## nolA arNOG06768 family NADH-binding domain protein, Haloferax volcanii

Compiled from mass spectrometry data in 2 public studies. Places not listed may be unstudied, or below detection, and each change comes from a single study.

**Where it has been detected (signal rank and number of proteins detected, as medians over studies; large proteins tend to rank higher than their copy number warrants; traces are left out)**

- cultured cells; no. 980 of 2200 (1 study)

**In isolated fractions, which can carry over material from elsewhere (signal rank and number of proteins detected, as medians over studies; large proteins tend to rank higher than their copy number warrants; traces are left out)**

- cultured cells, soluble fraction; no. 500 of 2200 (1 study)
- cultured cells, membranes; no. 540 of 2200 (1 study)